## PP_1057, Transcriptional regulator, PadR family in Pseudomonas putida

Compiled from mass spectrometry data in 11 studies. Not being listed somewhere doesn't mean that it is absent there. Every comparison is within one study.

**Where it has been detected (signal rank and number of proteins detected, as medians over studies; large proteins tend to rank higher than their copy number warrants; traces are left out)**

• cultured cells; #1300 of 2100 (10 studies, middle half 940 to 1700)

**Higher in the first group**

• p-coumarate added to D-alanine and L-malate vs D-alanine and L-malate alone — engineered Pseudomonas putida KT2440 strain grown in M9 minimal medium — 3.7× (n=3)
• acetate vs glucose as carbon source — Pseudomonas putida KT2440 wild-type strain cultures — 2.6× (n=3)
• 24 h vs 8 h in deepwell plates — Pseudomonas putida KT2440 engineered strain 2595 — 1.9× (n=3)
• 48 h vs 8 h in deepwell plates — Pseudomonas putida KT2440 engineered strain 2595 — 2.2× (n=3)
• CRISPRi PP_0368+PP_0812+PP_0815+PP_2136 vs control strain — Pseudomonas putida KT2440 CRISPRi strains engineered for isoprenol production — 2.4× (n=3)